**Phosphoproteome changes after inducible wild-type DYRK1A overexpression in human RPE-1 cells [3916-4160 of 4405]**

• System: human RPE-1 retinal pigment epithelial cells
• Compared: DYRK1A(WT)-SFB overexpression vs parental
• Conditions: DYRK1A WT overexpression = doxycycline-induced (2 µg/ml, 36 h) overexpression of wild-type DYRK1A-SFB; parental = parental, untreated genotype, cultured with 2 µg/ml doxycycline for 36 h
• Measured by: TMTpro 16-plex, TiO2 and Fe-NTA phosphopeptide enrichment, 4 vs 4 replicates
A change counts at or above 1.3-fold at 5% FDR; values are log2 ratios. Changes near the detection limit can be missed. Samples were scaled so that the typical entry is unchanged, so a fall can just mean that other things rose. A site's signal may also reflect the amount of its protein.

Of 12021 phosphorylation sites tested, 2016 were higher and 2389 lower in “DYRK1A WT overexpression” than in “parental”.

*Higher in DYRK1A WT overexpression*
• Protein yippee-like 5 (YPEL5 S121) [P62699]  +0.4
• F-box/LRR-repeat protein 2 (FBXL2 T404) [Q9UKC9]  +0.4
• cAMP-dependent protein kinase type II-alpha regulatory subunit (PRKAR2A S80) [P13861]  +0.4
• Ataxin-2 (ATXN2 S616) [Q99700]  +0.4
• Forkhead box protein K1 (FOXK1 S257) [P85037]  +0.4
• Leucine-rich repeat and calponin homology domain-containing protein 1 (LRCH1 S536) [Q9Y2L9]  +0.4
• Zinc finger transcription factor Trps1 (TRPS1 S216) [Q9UHF7]  +0.4
• Phospholipid-transporting ATPase (ATP10A S466) [G3V261]  +0.4
• Arginine-glutamic acid dipeptide repeats protein (RERE S681) [Q9P2R6]  +0.4
• Serine/threonine-protein kinase LATS1 (LATS1 T246) [O95835]  +0.4
• PHD finger protein 10 (PHF10 S50) [Q8WUB8]  +0.4
• TBC1 domain family member 10A (TBC1D10A S500) [Q9BXI6]  +0.4
• LysM and putative peptidoglycan-binding domain-containing protein 1 (LYSMD1 S99) [Q96S90]  +0.4
• Protein KRI1 homolog (KRI1 S171) [Q8N9T8]  +0.4
• RNA-binding protein 6 (RBM6 S891) [P78332]  +0.4
• Neuroblast differentiation-associated protein AHNAK (AHNAK S5739) [Q09666]  +0.4
• Regulator of G-protein signaling 3 (RGS3 S943) [P49796]  +0.4
• Protein AHNAK2 (AHNAK2 S280) [Q8IVF2]  +0.4
• Rho GTPase-activating protein 31 (ARHGAP31 S1178) [Q2M1Z3]  +0.4
• Intracellular hyaluronan-binding protein 4 (HABP4 S108) [Q5JVS0]  +0.4
• Battenin (CLN3 S12) [Q13286]  +0.4
• Ras-related protein Rab-8A (RAB8A T164) [P61006]  +0.4
• Reticulophagy regulator 3 (RETREG3 S258) [Q86VR2]  +0.4
• M-phase phosphoprotein 8 (MPHOSPH8 S51) [Q99549]  +0.4
• Phosphatase and actin regulator 4 (PHACTR4 S118) [Q8IZ21]  +0.4
• SH3 domain-binding protein 1 (SH3BP1 S544) [Q9Y3L3]  +0.4
• Serine/threonine-protein kinase ULK1 (ULK1 S450) [O75385]  +0.4
• Complement component C1q receptor (CD93 S501) [Q9NPY3]  +0.4
• Desmoglein-2 (DSG2 S680) [Q14126]  +0.4
• RNA-binding protein 12B (RBM12B S280) [Q8IXT5]  +0.4
• Y-box-binding protein 1 (YBX1 S314) [P67809]  +0.4
• Nucleophosmin (NPM1 S125) [P06748]  +0.4
• LIM domain only protein 7 (LMO7 S263) [Q8WWI1]  +0.4
• Transforming growth factor beta-1-induced transcript 1 protein (TGFB1I1 S166) [O43294]  +0.4
• Poly(A) polymerase alpha (PAPOLA S24) [P51003]  +0.4
• Ataxin-2-like protein (ATXN2L S449) [Q8WWM7]  +0.4
• Drebrin (DBN1 S142) [Q16643]  +0.4
• Phostensin (PPP1R18 T493) [Q6NYC8]  +0.4
• Catenin delta-1 (CTNND1 S230) [O60716]  +0.4
• E3 SUMO-protein ligase RanBP2 (RANBP2 S2668) [P49792]  +0.4
• Lysine-specific demethylase 2B (KDM2B T472) [Q8NHM5]  +0.4
• E3 ubiquitin-protein ligase TRIP12 (TRIP12 S312) [Q14669]  +0.4
• Sphingosine kinase 2 (SPHK2 S387) [Q9NRA0]  +0.4
• Filamin-C (FLNC S1624) [Q14315]  +0.4
• Transducin-like enhancer protein 3 (TLE3 S203) [Q04726]  +0.4
• Afadin (MLLT4 S205) [A8MQ02]  +0.4
• Alpha-2-macroglobulin receptor-associated protein (LRPAP1 S247) [P30533]  +0.4
• cAMP-dependent protein kinase type II-alpha regulatory subunit (PRKAR2A S78) [P13861]  +0.4
• Palmitoyltransferase ZDHHC5 (ZDHHC5 T348) [Q9C0B5]  +0.4
• Vimentin (VIM S73) [P08670]  +0.4
• U6 snRNA-associated Sm-like protein LSm1 (LSM1 T129) [O15116]  +0.4
• GRIP and coiled-coil domain-containing protein 2 (GCC2 S591) [Q8IWJ2]  +0.4
• Striated muscle preferentially expressed protein kinase (SPEG T2844) [Q15772]  +0.4
• Tensin-2 (TNS2 Y483) [Q63HR2]  +0.4
• Ankycorbin (RAI14 S290) [Q9P0K7]  +0.4
• Cation-independent mannose-6-phosphate receptor (IGF2R S2484) [P11717]  +0.4
• Son of sevenless homolog 1 (SOS1 S1275) [Q07889]  +0.4
• Proteinase-activated receptor 1 (F2R S418) [P25116]  +0.4
• Transcription factor 20 (TCF20 T1671) [Q9UGU0]  +0.4
• Protein FAM53C (FAM53C S234) [Q9NYF3]  +0.4
• Liprin-beta-1 (PPFIBP1 S460) [Q86W92]  +0.4
• PALM2-AKAP2 fusion protein (PALM2AKAP2 S951) [Q9Y2D5]  +0.4

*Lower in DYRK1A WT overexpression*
• Calmodulin-regulated spectrin-associated protein 1 (CAMSAP1 S827) [Q5T5Y3]  -0.6
• RNA pseudouridylate synthase domain-containing protein 2 (RPUSD2 S68) [Q8IZ73]  -0.6
• Microtubule cross-linking factor 2 (MTCL2 S1255) [O94964]  -0.6
• Nuclear distribution protein nudE homolog 1 (NDE1 S239) [Q9NXR1]  -0.6
• Tyrosine-protein kinase ABL2 (ABL2 S817) [P42684]  -0.6
• 40S ribosomal protein S5 (RPS5 S142) [P46782]  -0.6
• ATXN7 S76 [H0YAT6]  -0.6
• Protein TASOR 2 (TASOR2 S1848) [Q5VWN6]  -0.6
• Sperm-specific antigen 2 (SSFA2 S209) [E9PHV5]  -0.6
• Proteasome subunit alpha type (PSMA2 S14) [P25787]  -0.6
• E3 ubiquitin-protein ligase ZNRF2 (ZNRF2 S135) [Q8NHG8]  -0.6
• Protein phosphatase 1 regulatory subunit 12A (PPP1R12A Y446) [O14974]  -0.6
• Unconventional myosin-X (MYO10 T1228) [Q9HD67]  -0.6
• Cohesin subunit SA-2 (STAG2 S1064) [Q8N3U4]  -0.6
• Telomeric repeat-binding factor 2-interacting protein 1 (TERF2IP S203) [Q9NYB0]  -0.6
• Vimentin (VIM S459) [P08670]  -0.6
• Histone deacetylase 4 (HDAC4 T244) [P56524]  -0.6
• Intraflagellar transport protein 88 homolog (IFT88 S744) [Q13099]  -0.6
• Zyxin (ZYX S267) [Q15942]  -0.6
• Death domain-associated protein 6 (DAXX S671) [Q9UER7]  -0.6
• HAUS augmin-like complex subunit 6 (HAUS6 S552) [Q7Z4H7]  -0.6
• Lamin-B2 (LMNB2 T428) [Q03252]  -0.6
• Serine/threonine-protein kinase WNK1 (WNK1 S2370) [Q9H4A3]  -0.6
• E3 ubiquitin-protein ligase UBR4 (UBR4 S1760) [Q5T4S7]  -0.5
• Rho-associated protein kinase 2 (ROCK2 S1374) [O75116]  -0.5
• Zinc finger protein GLIS1 (GLIS1 S460) [Q8NBF1]  -0.5
• BUD13 homolog (BUD13 T135) [Q9BRD0]  -0.5
• Nuclear receptor coactivator 2 (NCOA2 S29) [Q15596]  -0.5
• Zinc finger CCCH domain-containing protein 3 (ZC3H3 T464) [Q8IXZ2]  -0.5
• Negative elongation factor E (NELFE S249) [P18615]  -0.5
• Receptor expression-enhancing protein 4 (REEP4 S257) [Q9H6H4]  -0.5
• SWI/SNF-related matrix-associated actin-dependent regulator of chromatin subfamily A member 4 (SMARCA4 T1423) [P51532]  -0.5
• Cytoplasmic dynein 1 light intermediate chain 2 (DYNC1LI2 S446) [O43237]  -0.5
• Nuclear factor 1 C-type (NFIC S339) [P08651]  -0.5
• BUD13 homolog (BUD13 S126) [Q9BRD0]  -0.5
• Neuroblast differentiation-associated protein AHNAK (AHNAK T4564) [Q09666]  -0.5
• Serine/arginine repetitive matrix protein 2 (SRRM2 S2382) [Q9UQ35]  -0.5
• Aryl hydrocarbon receptor nuclear translocator-like protein 2 (ARNTL2 S517) [H0Y5R1]  -0.5
• Band 4.1-like protein 3 (EPB41L3 S962) [Q9Y2J2]  -0.5
• Fidgetin (FIGN T400) [Q5HY92]  -0.5
• Transcription intermediary factor 1-alpha (TRIM24 S687) [O15164]  -0.5
• Host cell factor 1 (HCFC1 S1507) [P51610]  -0.5
• Integral membrane protein GPR137C (GPR137C S230 and/or Y235 and/or S238) [Q8N3F9]  -0.5
• Uridine-cytidine kinase-like 1 (UCKL1 S13) [Q9NWZ5]  -0.5
• FERM domain-containing protein 6 (FRMD6 S448) [G3V4T7]  -0.5
• Interferon regulatory factor 2-binding protein 2 (IRF2BP2 S240) [Q7Z5L9]  -0.5
• Membrane-associated phosphatidylinositol transfer protein 1 (PITPNM1 S300) [O00562]  -0.5
• snRNA-activating protein complex subunit 4 (SNAPC4 S1224) [Q5SXM2]  -0.5
• Kinesin-like protein KIF21A (KIF21A S1239) [Q7Z4S6]  -0.5
• Transcription factor JunB (JUNB T255) [P17275]  -0.5
• SLIT-ROBO Rho GTPase-activating protein 1 (SRGAP1 S835) [Q7Z6B7]  -0.5
• Inactive phospholipase C-like protein 2 (PLCL2 T584) [Q9UPR0]  -0.5
• Fanconi anemia group J protein (BRIP1 T113) [Q9BX63]  -0.5
• Protein phosphatase 1 regulatory subunit 3E (PPP1R3E S33) [Q9H7J1]  -0.5
• GRB10-interacting GYF protein 1 (GIGYF1 S137) [O75420]  -0.5
• TBC1 domain family member 22B (TBC1D22B S132) [Q9NU19]  -0.5
• Tyrosine-protein kinase ABL2 (ABL2 S655) [P42684]  -0.5
• Sperm-specific antigen 2 (SSFA2 S746) [E9PHV5]  -0.5
• Zinc finger protein 36, C3H1 type-like 1 (ZFP36L1 S54) [Q07352]  -0.5
• Beta-adducin (ADD2 S600) [P35612]  -0.5
• Tight junction protein ZO-1 (TJP1 S1123) [Q07157]  -0.5
• Zinc finger protein basonuclin-2 (BNC2 S904) [Q6ZN30]  -0.5
• Protein FAM171A2 (FAM171A2 S789) [A8MVW0]  -0.5
• Rab-like protein 6 (RABL6 S492) [Q3YEC7]  -0.5
• Zinc finger protein 280C (ZNF280C S80) [Q8ND82]  -0.5
• SWI/SNF complex subunit SMARCC2 (SMARCC2 S286) [Q8TAQ2]  -0.5
• Serine/threonine-protein kinase 17A (STK17A S28) [Q9UEE5]  -0.5
• Centrosomal protein of 170 kDa (CEP170 S630) [Q5SW79]  -0.5
• SH3 and PX domain-containing protein 2A (SH3PXD2A S965) [H0Y507]  -0.5
• Nuclear mitotic apparatus protein 1 (NUMA1 S1741) [A0A087WY61]  -0.5
• SNF-related serine/threonine-protein kinase (SNRK S518) [Q9NRH2]  -0.5
• PX domain-containing protein 1 (PXDC1 S150) [Q5TGL8]  -0.5
• Zinc finger protein 446 (ZNF446 S137) [Q9NWS9]  -0.5
• KAT8 regulatory NSL complex subunit 2 (KANSL2 T131) [Q9H9L4]  -0.5
• Histone-lysine N-methyltransferase 2B (KMT2B S821) [Q9UMN6]  -0.5
• Transcriptional coactivator YAP1 (YAP1 S61) [P46937]  -0.5
• Sentrin-specific protease 6 (SENP6 S919) [Q9GZR1]  -0.5
• Protein FAM104A (FAM104A S21) [J3KT76]  -0.5
• Rho guanine nucleotide exchange factor 10 (ARHGEF10 S379) [O15013]  -0.5
• FERM domain-containing protein 6 (FRMD6 S298) [G3V4T7]  -0.5
• E3 ubiquitin-protein ligase HUWE1 (HUWE1 S2266) [Q7Z6Z7]  -0.5
• RNA-binding protein 39 (RBM39 S337) [Q14498]  -0.5
• Plectin (PLEC S125) [Q15149]  -0.5
• Iron-sulfur cluster assembly enzyme ISCU, mitochondrial (ISCU S14) [Q9H1K1]  -0.5
• Tubulin alpha-1B chain (TUBA1B S340) [P68363]  -0.5
• Thioredoxin-related transmembrane protein 2 (TMX2 S211) [Q9Y320]  -0.5
• ETS translocation variant 3 (ETV3 S245) [P41162]  -0.5
• Hepatoma-derived growth factor (HDGF T200) [P51858]  -0.5
• StAR-related lipid transfer protein 13 (STARD13 S430) [Q9Y3M8]  -0.5
• Centromere protein F (CENPF S3026) [P49454]  -0.5
• Filamin-A (FLNA S1084) [P21333]  -0.5
• Msx2-interacting protein (SPEN S1222) [Q96T58]  -0.5
• Nuclear pore complex protein Nup214 (NUP214 S970) [P35658]  -0.5
• Kinesin light chain 2 (KLC2 S557) [Q9H0B6]  -0.5
• UPF0606 protein KIAA1549L (KIAA1549L S1653) [Q6ZVL6]  -0.5
• Golgi SNAP receptor complex member 1 (GOSR1 S141) [O95249]  -0.5
• SH2 domain-containing adapter protein B (SHB S317) [Q15464]  -0.5
• Protein Niban 1 (NIBAN1 S926) [Q9BZQ8]  -0.5
• Calpain-2 catalytic subunit (CAPN2 S462) [P17655]  -0.5
• Protein Shroom3 (SHROOM3 S285) [Q8TF72]  -0.5
• Homeobox protein SIX3 (SIX3 S328) [O95343]  -0.5
• Rho GTPase-activating protein 29 (ARHGAP29 S357) [Q52LW3]  -0.5
• Pleckstrin homology domain-containing family G member 3 (PLEKHG3 S618) [A1L390]  -0.5
• Mediator of DNA damage checkpoint protein 1 (MDC1 S780) [Q14676]  -0.5
• Synergin gamma (SYNRG S473) [Q9UMZ2]  -0.5
• Histone acetyltransferase KAT7 (KAT7 S57) [O95251]  -0.5
• E3 ubiquitin-protein ligase TRIM17 (TRIM17 S59) [Q9Y577]  -0.5
• Transcription factor 12 (TCF12 S67) [Q99081]  -0.5
• Serine/threonine-protein kinase N2 (PKN2 S360) [Q16513]  -0.5
• PTB domain-containing engulfment adapter protein 1 (GULP1 T16) [Q9UBP9]  -0.5
• Utrophin (UTRN S1405) [P46939]  -0.5
• NAD-dependent protein deacetylase sirtuin-1 (SIRT1 S47) [Q96EB6]  -0.5
• Calcipressin-3 (RCAN1 S163) [P53805]  -0.5
• COP9 signalosome complex subunit 1 (GPS1 S483) [Q13098]  -0.5
• DNA excision repair protein ERCC-6 (ERCC6 S158) [Q03468]  -0.5
• GMP synthase [glutamine-hydrolyzing] (GMPS S332) [P49915]  -0.5
• Methionine synthase reductase (MTRR S171) [Q9UBK8]  -0.5
• Membrane-associated phosphatidylinositol transfer protein 1 (PITPNM1 T1223) [O00562]  -0.5
• Nucleolar and coiled-body phosphoprotein 1 (NOLC1 S686) [Q14978]  -0.5
• Caskin-2 (CASKIN2 S858) [Q8WXE0]  -0.5
• Apoptotic chromatin condensation inducer in the nucleus (ACIN1 S710) [Q9UKV3]  -0.5
• DENN domain-containing protein 4C (DENND4C S1325) [Q5VZ89]  -0.5
• Msx2-interacting protein (SPEN T1258) [Q96T58]  -0.5
• Regulation of nuclear pre-mRNA domain-containing protein 2 (RPRD2 S614) [Q5VT52]  -0.5
• Ubiquitin-like modifier-activating enzyme 1 (UBA1 S835) [P22314]  -0.5
• Filamin-C (FLNC S2714) [Q14315]  -0.5
• Serine/threonine-protein kinase MARK2 (MARK2 T596) [Q7KZI7]  -0.5
• Rho GTPase-activating protein 32 (ARHGAP32 S1203) [A7KAX9]  -0.5
• E3 SUMO-protein ligase RanBP2 (RANBP2 S21) [P49792]  -0.5
• E3 ubiquitin-protein ligase HUWE1 (HUWE1 S2365) [Q7Z6Z7]  -0.5
• KN motif and ankyrin repeat domain-containing protein 2 (KANK2 S175) [Q63ZY3]  -0.5
• SLAIN motif-containing protein 2 (SLAIN2 S48) [Q9P270]  -0.5
• Coatomer subunit alpha (COPA S173) [P53621]  -0.5
• 5'-3' exoribonuclease 2 (XRN2 S678) [Q9H0D6]  -0.5
• Kinesin-like protein KIF13B (KIF13B S1644) [Q9NQT8]  -0.5
• KN motif and ankyrin repeat domain-containing protein 2 (KANK2 T176) [Q63ZY3]  -0.5
• Pleckstrin homology-like domain family B member 1 (PHLDB1 S539) [Q86UU1]  -0.5
• CDGSH iron-sulfur domain-containing protein 3, mitochondrial (CISD3 S83) [P0C7P0]  -0.5
• Heterogeneous nuclear ribonucleoprotein U (HNRNPU S2) [Q00839]  -0.5
• Microtubule-associated protein 2 (MAP2 S1480) [P11137]  -0.5
• DBIRD complex subunit ZNF326 (ZNF326 Y89) [Q5BKZ1]  -0.5
• Brefeldin A-inhibited guanine nucleotide-exchange protein 3 (ARFGEF3 S1991) [Q5TH69]  -0.5
• Protein phosphatase 1 regulatory subunit 12A (PPP1R12A S903) [O14974]  -0.5
• Mediator of RNA polymerase II transcription subunit 1 (MED1 S1251) [Q15648]  -0.5
• Histone lysine demethylase PHF8 (PHF8 S880) [Q9UPP1]  -0.5
• Transcription factor E3 (TFE3 S568) [P19532]  -0.5
• Enhancer of mRNA-decapping protein 4 (EDC4 S723) [Q6P2E9]  -0.5
• E3 ubiquitin-protein ligase SH3RF1 (SH3RF1 S724) [Q7Z6J0]  -0.5
• Heterogeneous nuclear ribonucleoproteins A2/B1 (HNRNPA2B1 S225) [P22626]  -0.5
• PARP8 S165 [F5H3X8]  -0.5
• Myosin regulatory light chain 12A (MYL12A S19) [P19105]  -0.5
• Calcipressin-3 (RCAN1 S167) [P53805]  -0.5
• FGFR1 oncogene partner (FGFR1OP S155) [A0A087WV25]  -0.5
• Afadin (MLLT4 S1756) [A8MQ02]  -0.5
• Lamin-B2 (LMNB2 S422) [Q03252]  -0.5
• Chromatin complexes subunit BAP18 (C17orf49 S110) [F8W038]  -0.5
• Multivesicular body subunit 12B (MVB12B S224) [Q9H7P6]  -0.5
• Histone-lysine N-methyltransferase 2D (KMT2D S3620) [O14686]  -0.5
• Splicing factor 3A subunit 2 (SF3A2 S13) [Q15428]  -0.5
• Heterogeneous nuclear ribonucleoprotein M (HNRNPM S432) [A0A087X0X3]  -0.5
• Vimentin (VIM S72) [P08670]  -0.5
• Zinc finger CCCH domain-containing protein 13 (ZC3H13 S986) [Q5T200]  -0.5
• Protein furry homolog-like (FRYL S1957) [O94915]  -0.5
• Breakpoint cluster region protein (BCR S122) [P11274]  -0.5
• Histone acetyltransferase KAT5 (KAT5 S199) [Q92993]  -0.5
• CLIP-associating protein 1 (CLASP1 S598) [Q7Z460]  -0.5
• Ankyrin repeat domain-containing protein 11 (ANKRD11 S276) [Q6UB99]  -0.5
• Tripartite motif-containing protein 2 (TRIM2 S428) [Q9C040]  -0.5
• RNA polymerase II elongation factor ELL (ELL S442) [P55199]  -0.5
• E3 ubiquitin-protein ligase HUWE1 (HUWE1 S2362) [Q7Z6Z7]  -0.5
• Trimethylguanosine synthase (TGS1 S89) [Q96RS0]  -0.5
• SLIT-ROBO Rho GTPase-activating protein 1 (SRGAP1 S906) [Q7Z6B7]  -0.5
• Dual specificity protein phosphatase 16 (DUSP16 S501) [Q9BY84]  -0.5
• Telomerase Cajal body protein 1 (WRAP53 S85) [Q9BUR4]  -0.5
• ETS translocation variant 5 (ETV5 S248) [P41161]  -0.5
• Tyrosine-protein kinase ABL2 (ABL2 S620) [P42684]  -0.5
• Prelamin-A/C (LMNA S403) [P02545]  -0.5
• WD repeat-containing protein 20 (WDR20 S465) [Q8TBZ3]  -0.5
• DNA mismatch repair protein Mlh1 (MLH1 S477) [P40692]  -0.5
• Structural maintenance of chromosomes protein 3 (SMC3 S1067) [Q9UQE7]  -0.5
• Nuclear RNA export factor 1 (NXF1 S111) [Q9UBU9]  -0.5
• Importin subunit alpha-7 (KPNA6 T3) [O60684]  -0.5
• Chromobox protein homolog 5 (CBX5 S110) [P45973]  -0.5